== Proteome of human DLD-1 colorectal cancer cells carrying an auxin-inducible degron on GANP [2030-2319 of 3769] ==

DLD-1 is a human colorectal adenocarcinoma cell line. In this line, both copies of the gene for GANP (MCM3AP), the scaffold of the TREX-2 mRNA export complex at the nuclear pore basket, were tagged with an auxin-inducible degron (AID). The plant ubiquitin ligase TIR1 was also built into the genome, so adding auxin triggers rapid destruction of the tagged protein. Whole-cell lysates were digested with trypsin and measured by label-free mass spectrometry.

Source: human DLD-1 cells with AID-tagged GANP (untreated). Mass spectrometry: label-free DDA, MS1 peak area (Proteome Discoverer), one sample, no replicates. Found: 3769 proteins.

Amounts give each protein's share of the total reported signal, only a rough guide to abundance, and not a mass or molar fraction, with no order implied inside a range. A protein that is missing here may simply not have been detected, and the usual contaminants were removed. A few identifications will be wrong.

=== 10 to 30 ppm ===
Aladin (AAAS) [Q9NRG9]
Long-chain-fatty-acid--CoA ligase 4 (ACSL4) [O60488]
Glycogen debranching enzyme (AGL) [P35573]
Axin interactor, dorsalization-associated protein (AIDA) [Q96BJ3]
A-kinase anchor protein 8-like (AKAP8L) [Q9ULX6]
Aflatoxin B1 aldehyde reductase member 2 (AKR7A2) [O43488]
Rabankyrin-5 (ANKFY1) [Q9P2R3]
Anillin (ANLN) [Q9NQW6]
AP-1 complex subunit mu-1 (AP1M1) [Q9BXS5]
RNA helicase aquarius (AQR) [O60306]
ADP-ribosylation factor GTPase-activating protein 2 (ARFGAP2) [Q8N6H7]
Arginine and glutamate-rich protein 1 (ARGLU1) [Q9NWB6]
ADP-ribosylation factor-like protein 1 (ARL1) [P40616]
ADP-ribosylation factor-like protein 8B (ARL8B) [Q9NVJ2]
Probable bifunctional dTTP/UTP pyrophosphatase/methyltransferase protein (ASMTL) [O95671]
ATP synthase F(0) complex subunit k, mitochondrial (ATP5MK) [Q96IX5]
Dehydrogenase/reductase SDR family member 6 (BDH2) [Q9BUT1]
3'(2'),5'-bisphosphate nucleotidase 1 (BPNT1) [O95861]
Golgi-resident adenosine 3',5'-bisphosphate 3'-phosphatase (BPNT2) [Q9NX62]
BRI3-binding protein (BRI3BP) [Q8WY22]
Uncharacterized protein C11orf98 (C11orf98) [E9PRG8]
UPF0598 protein C8orf82 (C8orf82) [Q6P1X6]
Calcium-binding protein 39 (CAB39) [Q9Y376]
Caspase-3 (CASP3) [P42574]
CD276 antigen (CD276) [Q5ZPR3]
Complement decay-accelerating factor (CD55) [P08174]
Serine/threonine-protein kinase MRCK alpha (CDC42BPA) [Q5VT25]
Cyclin-dependent kinase 9 (CDK9) [P50750]
Centrin-2 (CETN2) [P41208]
Coiled-coil-helix-coiled-coil-helix domain-containing protein 5 (CHCHD5) [Q9BSY4]
Charged multivesicular body protein 1a (CHMP1A) [Q9HD42]
Calcineurin B homologous protein 1 (CHP1) [Q99653]
Cip1-interacting zinc finger protein (CIZ1) [Q9ULV3]
Cyclin-dependent kinases regulatory subunit 2 (CKS2) [P33552]
Polyribonucleotide 5'-hydroxyl-kinase Clp1 (CLP1) [Q92989]
CCR4-NOT transcription complex subunit 9 (CNOT9) [Q92600]
Protein canopy homolog 3 (CNPY3) [Q9BT09]
Catechol O-methyltransferase domain-containing protein 1 (COMTD1) [Q86VU5]
COP9 signalosome complex subunit 7b (COPS7B) [Q9H9Q2]
Cytochrome c oxidase assembly protein COX20, mitochondrial (COX20) [Q5RI15]
Cleavage and polyadenylation specificity factor subunit 1 (CPSF1) [Q10570]
Protein CREG1 (CREG1) [O75629]
Quinone oxidoreductase-like protein 1 (CRYZL1) [O95825]
Cullin-4A (CUL4A) [Q13619]
Spliceosome-associated protein CWC15 homolog (CWC15) [Q9P013]
Spliceosome-associated protein CWC27 homolog (CWC27) [Q6UX04]
Deoxycytidylate deaminase (DCTD) [P32321]
D-dopachrome decarboxylase (DDT) [P30046]
ATP-dependent RNA helicase DHX29 (DHX29) [Q7Z478]
Dynein axonemal assembly factor 10 (DNAAF10) [Q96MX6]
DnaJ homolog subfamily C member 11 (DNAJC11) [Q9NVH1]
Mitochondrial import inner membrane translocase subunit TIM14 (DNAJC19) [Q96DA6]
Deoxyribonuclease-2-alpha (DNASE2) [O00115]
Zinc finger protein ubi-d4 (DPF2) [Q92785]
Dr1-associated corepressor (DRAP1) [Q14919]
Dual specificity protein phosphatase 12 (DUSP12) [Q9UNI6]
Dual specificity protein phosphatase 3 (DUSP3) [P51452]
Dynein light chain 2, cytoplasmic (DYNLL2) [Q96FJ2]
Dynein light chain roadblock-type 1 (DYNLRB1) [Q9NP97]
Elongation factor-like GTPase 1 (EFL1) [Q7Z2Z2]
Translation initiation factor eIF2B subunit delta (EIF2B4) [Q9UI10]
Elongator complex protein 2 (ELP2) [Q6IA86]
ER membrane protein complex subunit 4 (EMC4) [Q5J8M3]
ER membrane protein complex subunit 8 (EMC8) [O43402]
Echinoderm microtubule-associated protein-like 4 (EML4) [Q9HC35]
Epithelial splicing regulatory protein 2 (ESRP2) [Q9H6T0]
Extended synaptotagmin-2 (ESYT2) [A0FGR8]
Exosome complex component RRP42 (EXOSC7) [Q15024]
Tissue factor (F3) [P13726]
FAS-associated factor 1 (FAF1) [Q9UNN5]
Ferrochelatase, mitochondrial (FECH) [P22830]
Pre-mRNA 3'-end-processing factor FIP1 (FIP1L1) [Q6UN15]
Polypeptide N-acetylgalactosaminyltransferase 2 (GALNT2) [Q10471]
Transcriptional repressor p66-alpha (GATAD2A) [Q86YP4]
Transcriptional repressor p66-beta (GATAD2B) [Q8WXI9]
Glutamyl-tRNA(Gln) amidotransferase subunit C, mitochondrial (GATC) [O43716]
Lysosomal acid glucosylceramidase (GBA1) [P04062]
2-amino-3-ketobutyrate coenzyme A ligase, mitochondrial (GCAT) [O75600]
Ganglioside-induced differentiation-associated protein 1 (GDAP1) [Q8TB36]
Gem-associated protein 4 (GEMIN4) [P57678]
Alpha-galactosidase A (GLA) [P06280]
Glomulin (GLMN) [Q92990]
Glutaredoxin-related protein 5, mitochondrial (GLRX5) [Q86SX6]
Golgin subfamily A member 3 (GOLGA3) [Q08378]
Golgi-associated PDZ and coiled-coil motif-containing protein (GOPC) [Q9HD26]
G-patch domain and KOW motifs-containing protein (GPKOW) [Q92917]
Probable glutathione peroxidase 8 (GPX8) [Q8TED1]
GRIP1-associated protein 1 (GRIPAP1) [Q4V328]
Guanylate kinase (GUK1) [Q16774]
Very-long-chain (3R)-3-hydroxyacyl-CoA dehydratase 2 (HACD2) [Q6Y1H2]
HLA class I histocompatibility antigen, A alpha chain (HLA-A) [P04439]
Biotin--protein ligase (HLCS) [P50747]
GTPase HRas (HRAS) [P01112]
Serine protease HTRA2, mitochondrial (HTRA2) [O43464]
Immunoglobulin-binding protein 1 (IGBP1) [P78318]
Inositol monophosphatase 1 (IMPA1) [P29218]
Inosine-5'-monophosphate dehydrogenase 1 (IMPDH1) [P20839]
Integrator complex subunit 3 (INTS3) [Q68E01]
Importin-8 (IPO8) [O15397]
Immunity-related GTPase family Q protein (IRGQ) [Q8WZA9]
Ubiquitin-like protein ISG15 (ISG15) [P05161]
IST1 homolog (IST1) [P53990]
Isovaleryl-CoA dehydrogenase, mitochondrial (IVD) [P26440]
Protein IWS1 homolog (IWS1) [Q96ST2]
Lysine-specific demethylase 3B (KDM3B) [Q7LBC6]
KIF-binding protein (KIFBP) [Q96EK5]
Kinesin light chain 2 (KLC2) [Q9H0B6]
KRR1 small subunit processome component homolog (KRR1) [Q13601]
Laminin subunit beta-1 (LAMB1) [P07942]
Ragulator complex protein LAMTOR3 (LAMTOR3) [Q9UHA4]
Galectin-1 (LGALS1) [P09382]
Lipopolysaccharide-responsive and beige-like anchor protein (LRBA) [P50851]
Alpha-2-macroglobulin receptor-associated protein (LRPAP1) [P30533]
Leucine-rich repeat-containing protein 40 (LRRC40) [Q9H9A6]
Putative RNA-binding protein Luc7-like 1 (LUC7L) [Q9NQ29]
Leucine zipper protein 1 (LUZP1) [Q86V48]
Cell growth-regulating nucleolar protein (LYAR) [Q9NX58]
Lysophospholipase-like protein 1 (LYPLAL1) [Q5VWZ2]
Protein mago nashi homolog 2 (MAGOHB) [Q96A72]
Protein MAL2 (MAL2) [Q969L2]
Microtubule-associated protein 4 (MAP4) [P27816]
Mitogen-activated protein kinase 14 (MAPK14) [Q16539]
Microfibrillar-associated protein 1 (MFAP1) [P55081]
Multiple inositol polyphosphate phosphatase 1 (MINPP1) [Q9UNW1]
Mannose-6-phosphate isomerase (MPI) [P34949]
Myosin phosphatase Rho-interacting protein (MPRIP) [Q6WCQ1]
Double-strand break repair protein MRE11 (MRE11) [P49959]
Large ribosomal subunit protein uL14m (MRPL14) [Q6P1L8]
Large ribosomal subunit protein uL16m (MRPL16) [Q9NX20]
Large ribosomal subunit protein bL17m (MRPL17) [Q9NRX2]
Large ribosomal subunit protein bL19m (MRPL19) [P49406]
Large ribosomal subunit protein uL2m (MRPL2) [Q5T653]
Large ribosomal subunit protein bL21m (MRPL21) [Q7Z2W9]
Large ribosomal subunit protein mL43 (MRPL43) [Q8N983]
Large ribosomal subunit protein mL50 (MRPL50) [Q8N5N7]
Small ribosomal subunit protein uS11m (MRPS11) [P82912]
Small ribosomal subunit protein uS17m (MRPS17) [Q9Y2R5]
Small ribosomal subunit protein mS40 (MRPS18B) [Q9Y676]
Small ribosomal subunit protein mS23 (MRPS23) [Q9Y3D9]
Large ribosomal subunit protein mL65 (MRPS30) [Q9NP92]
Small ribosomal subunit protein mS35 (MRPS35) [P82673]
RNA-binding protein Musashi homolog 2 (MSI2) [Q96DH6]
Metallothionein-1E (MT1E) [P04732]
Poly(A) RNA polymerase, mitochondrial (MTPAP) [Q9NVV4]
Metaxin-1 (MTX1) [Q13505]
Unconventional myosin-XVIIIa (MYO18A) [Q92614]
N-alpha-acetyltransferase 10 (NAA10) [P41227]
Gamma-soluble NSF attachment protein (NAPG) [Q99747]
Asparaginyl-tRNA synthetase (NARS2) [Q96I59]
Nucleoporin NDC1 (NDC1) [Q9BTX1]
Protein NDRG3 (NDRG3) [Q9UGV2]
NADH dehydrogenase [ubiquinone] 1 alpha subcomplex subunit 12 (NDUFA12) [Q9UI09]
NADH dehydrogenase [ubiquinone] 1 alpha subcomplex assembly factor 3 (NDUFAF3) [Q9BU61]
NADH dehydrogenase [ubiquinone] 1 alpha subcomplex assembly factor 4 (NDUFAF4) [Q9P032]
NADH dehydrogenase [ubiquinone] 1 beta subcomplex subunit 5, mitochondrial (NDUFB5) [O43674]
NADH dehydrogenase [ubiquinone] 1 beta subcomplex subunit 8, mitochondrial (NDUFB8) [O95169]
NADH dehydrogenase [ubiquinone] iron-sulfur protein 5 (NDUFS5) [O43920]
Nuclear factor NF-kappa-B p105 subunit (NFKB1) [P19838]
NF-kappa-B-repressing factor (NKRF) [O15226]
Nuclear receptor-binding protein (NRBP1) [Q9UHY1]
5'-nucleotidase domain-containing protein 2 (NT5DC2) [Q9H857]
Cancer-related nucleoside-triphosphatase (NTPCR) [Q9BSD7]
Cytosolic Fe-S cluster assembly factor NUBP1 (NUBP1) [P53384]
Nucleobindin-1 (NUCB1) [Q02818]
Acyl-coenzyme A diphosphatase NUDT19 (NUDT19) [A8MXV4]
FMR1-interacting protein NUFIP2 (NUFIP2) [Q7Z417]
Nuclear pore complex protein Nup160 (NUP160) [Q12769]
Nucleoporin NUP188 (NUP188) [Q5SRE5]
Nucleoporin NUP35 (NUP35) [Q8NFH5]
Nuclear RNA export factor 1 (NXF1) [Q9UBU9]
Osteoclast-stimulating factor 1 (OSTF1) [Q92882]
Prolyl 4-hydroxylase subunit alpha-2 (P4HA2) [O15460]
Polyadenylate-binding protein-interacting protein 2 (PAIP2) [Q9BPZ3]
Poly(rC)-binding protein 3 (PCBP3) [P57721]
Propionyl-CoA carboxylase beta chain, mitochondrial (PCCB) [P05166]
PCI domain-containing protein 2 (PCID2) [Q5JVF3]
Pericentriolar material 1 protein (PCM1) [Q15154]
[Pyruvate dehydrogenase [acetyl-transferring]]-phosphatase 1, mitochondrial (PDP1) [Q9P0J1]
Phosphorylated adapter RNA export protein (PHAX) [Q9H814]
PHD finger protein 6 (PHF6) [Q8IWS0]
Phosphatidylinositol 4-kinase type 2-alpha (PI4K2A) [Q9BTU6]
Phosphatidylinositol 4-phosphate 3-kinase C2 domain-containing subunit alpha (PIK3C2A) [O00443]
Serine/threonine-protein kinase N2 (PKN2) [Q16513]
1-phosphatidylinositol 4,5-bisphosphate phosphodiesterase beta-3 (PLCB3) [Q01970]
Pyridoxal phosphate homeostasis protein (PLPBP) [O94903]
Bifunctional polynucleotide phosphatase/kinase (PNKP) [Q96T60]
Protein POF1B (POF1B) [Q8WVV4]
Polymerase delta-interacting protein 2 (POLDIP2) [Q9Y2S7]
DNA-directed RNA polymerases I, II, and III subunit RPABC3 (POLR2H) [P52434]
Protein phosphatase 1B (PPM1B) [O75688]
Nuclear inhibitor of protein phosphatase 1 (PPP1R8) [Q12972]
Serine/threonine-protein phosphatase 2A 56 kDa regulatory subunit gamma isoform (PPP2R5C) [Q13362]
Serine/threonine-protein phosphatase 2A 56 kDa regulatory subunit epsilon isoform (PPP2R5E) [Q16537]
Serine/threonine-protein phosphatase 6 regulatory subunit 1 (PPP6R1) [Q9UPN7]
Serine/threonine-protein phosphatase 6 regulatory subunit 3 (PPP6R3) [Q5H9R7]
Peptidylprolyl isomerase domain and WD repeat-containing protein 1 (PPWD1) [Q96BP3]
PRA1 family protein 2 (PRAF2) [O60831]
Guanine nucleotide-exchange factor SEC12 (PREB) [Q9HCU5]
Serine/threonine-protein kinase PRP4 homolog (PRP4K) [Q13523]
Phosphoribosyltransferase domain-containing protein 1 (PRTFDC1) [Q9NRG1]
Receptor-type tyrosine-protein phosphatase kappa (PTPRK) [Q15262]
Poliovirus receptor (PVR) [P15151]
Pyrroline-5-carboxylate reductase 3 (PYCR3) [Q53H96]
Glycogen phosphorylase, brain form (PYGB) [P11216]
Ras-related protein Rab-11A (RAB11A) [P62491]
Rab11 family-interacting protein 1 (RAB11FIP1) [Q6WKZ4]
Ras-related protein Rab-35 (RAB35) [Q15286]
Ras-related protein Rab-5B (RAB5B) [P61020]
Rab-like protein 6 (RABL6) [Q3YEC7]
Ras-related protein Ral-A (RALA) [P11233]
RNA-binding protein 15 (RBM15) [Q96T37]
RNA-binding motif, single-stranded-interacting protein 2 (RBMS2) [Q15434]
RNA 3'-terminal phosphate cyclase-like protein (RCL1) [Q9Y2P8]
Retinol dehydrogenase 14 (RDH14) [Q9HBH5]
RAB11-binding protein RELCH (RELCH) [Q9P260]
2-iminobutanoate/2-iminopropanoate deaminase (RIDA) [P52758]
Telomere-associated protein RIF1 (RIF1) [Q5UIP0]
Regulator of microtubule dynamics protein 1 (RMDN1) [Q96DB5]
Ribonuclease H2 subunit A (RNASEH2A) [O75792]
Ribonuclease H2 subunit C (RNASEH2C) [Q8TDP1]
E3 ubiquitin-protein ligase BRE1B (RNF40) [O75150]
Ribose-5-phosphate isomerase (RPIA) [P49247]
Regulation of nuclear pre-mRNA domain-containing protein 2 (RPRD2) [Q5VT52]
Ribosomal protein eS27-like (RPS27L) [Q71UM5]
Ribosome-binding protein 1 (RRBP1) [Q9P2E9]
RNA polymerase-associated protein RTF1 homolog (RTF1) [Q92541]
Runt-related transcription factor 2 (RUNX2) [Q13950]
Protein S100-A13 (S100A13) [Q99584]
Specifically androgen-regulated gene protein (SARG) [Q9BW04]
SR-related and CTD-associated factor 4 (SCAF4) [O95104]
Secretory carrier-associated membrane protein 4 (SCAMP4) [Q969E2]
Protein transport protein Sec24A (SEC24A) [O95486]
Protein transport protein Sec24D (SEC24D) [O94855]
Nucleoporin SEH1 (SEH1L) [Q96EE3]
Histone-lysine N-methyltransferase SETD7 (SETD7) [Q8WTS6]
Sideroflexin-3 (SFXN3) [Q9BWM7]
SH3 domain-binding protein 4 (SH3BP4) [Q9P0V3]
Endophilin-B1 (SH3GLB1) [Q9Y371]
Endophilin-B2 (SH3GLB2) [Q9NR46]
Nucleotide exchange factor SIL1 (SIL1) [Q9H173]
Long-chain fatty acid transport protein 4 (SLC27A4) [Q6P1M0]
Metal cation symporter ZIP14 (SLC39A14) [Q15043]
SAFB-like transcription modulator (SLTM) [Q9NWH9]
Acid sphingomyelinase-like phosphodiesterase 3b (SMPDL3B) [Q92485]
Synaptosomal-associated protein 23 (SNAP23) [O00161]
Beta-1-syntrophin (SNTB1) [Q13884]
Sorting nexin-9 (SNX9) [Q9Y5X1]
Transcription factor SOX-9 (SOX9) [P48436]
Transcription factor Sp1 (SP1) [P08047]
Signal peptide peptidase-like 2A (SPPL2A) [Q8TCT8]
SRSF protein kinase 1 (SRPK1) [Q96SB4]
Serine/arginine-rich splicing factor 4 (SRSF4) [Q08170]
Cohesin subunit SA-2 (STAG2) [Q8N3U4]
Signal transducing adapter molecule 1 (STAM) [Q92783]
Serine/threonine-protein kinase 24 (STK24) [Q9Y6E0]
Serine/threonine-protein kinase 26 (STK26) [Q9P289]
Syntaxin-4 (STX4) [Q12846]
Antigen peptide transporter 1 (TAP1) [Q03518]
Tapasin (TAPBP) [O15533]
TBC1 domain family member 4 (TBC1D4) [O60343]
THO complex subunit 1 (THOC1) [Q96FV9]
THO complex subunit 3 (THOC3) [Q96J01]
Mitochondrial import inner membrane translocase subunit Tim10 (TIMM10) [P62072]
TIP41-like protein (TIPRL) [O75663]
Translation machinery-associated protein 16 (TMA16) [Q96EY4]
Translation machinery-associated protein 7 (TMA7) [Q9Y2S6]
Transmembrane emp24 domain-containing protein 4 (TMED4) [Q7Z7H5]
Protein disulfide-isomerase TMX3 (TMX3) [Q96JJ7]
Trinucleotide repeat-containing gene 6B protein (TNRC6B) [Q9UPQ9]
Mitochondrial import receptor subunit TOM7 homolog (TOMM7) [Q9P0U1]
Trophoblast glycoprotein (TPBG) [Q13641]
Tripartite motif-containing protein 16 (TRIM16) [O95361]
Thyroid receptor-interacting protein 6 (TRIP6) [Q15654]
Telomerase RNA component interacting RNase (TRIR) [Q9BQ61]
tRNA (guanine(26)-N(2))-dimethyltransferase (TRMT1) [Q9NXH9]
tRNA (guanine(27)-N(2))-dimethyltransferase (TRMT1L) [Q7Z2T5]
tRNA (adenine(58)-N(1))-methyltransferase catalytic subunit TRMT61A (TRMT61A) [Q96FX7]
Tetratricopeptide repeat protein 19, mitochondrial (TTC19) [Q6DKK2]
Thioredoxin domain-containing protein 9 (TXNDC9) [O14530]
Ubiquitin-conjugating enzyme E2 variant 2 (UBE2V2) [Q15819]
Ubiquitin-like protein 5 (UBL5) [Q9BZL1]
UBX domain-containing protein 4 (UBXN4) [Q92575]
E3 ubiquitin-protein ligase UHRF1 (UHRF1) [Q96T88]
U3 small nucleolar RNA-associated protein 6 homolog (UTP6) [Q9NYH9]
Actin-binding protein WASF2 (WASF2) [Q9Y6W5]
WD repeat-containing protein 26 (WDR26) [Q9H7D7]
DNA repair protein XRCC1 (XRCC1) [P18887]
YTH domain-containing protein 1 (YTHDC1) [Q96MU7]
Zinc finger protein ZPR1 (ZPR1) [O75312]
Zinc finger Ran-binding domain-containing protein 2 (ZRANB2) [O95218]